Title: SUN1 – Sad1 and UNC84 domain containing 1, Canis lupus [A0A8P0SFZ3]

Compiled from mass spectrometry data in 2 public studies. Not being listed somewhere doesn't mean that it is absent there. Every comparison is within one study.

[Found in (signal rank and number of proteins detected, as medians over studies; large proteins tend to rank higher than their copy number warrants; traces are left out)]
- endothelial colony-forming cells; no. 2800 of 7200 (1 study)

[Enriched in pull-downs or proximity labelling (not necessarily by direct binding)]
- anti-GFP pull-downs from MDCK-C7 cells expressing tagged human claudins or GFP; claudin 1 pull-down vs GFP alone: 2.3× (n=4)
- anti-GFP pull-downs from MDCK-C7 cells expressing tagged human claudins or GFP; claudin 15 pull-down vs GFP alone: 2.5× (n=4)